# ctnnd2b, Catenin delta-2b isoform X6 in Danio rerio [A0A8M3AXB2]

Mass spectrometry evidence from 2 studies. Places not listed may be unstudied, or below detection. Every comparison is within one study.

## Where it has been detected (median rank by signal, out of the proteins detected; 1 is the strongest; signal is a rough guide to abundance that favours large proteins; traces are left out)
• embryo	no. 2000 of 7700 (1 study)

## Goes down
• day 14 (stationary phase) vs day 8 (exponential phase) [zebrafish PAC2 embryonic cell line cultured cells]: 1.7× (n=4)
• day 28 (late stationary phase) vs day 4 (early exponential phase) [zebrafish PAC2 embryonic cell line cultured cells]: quantified only in day 4 (n=3)
• day 18 (early stationary phase) vs day 7 (mid-exponential phase) [zebrafish PAC2 embryonic cell line cultured cells]: 3.3× (n=3)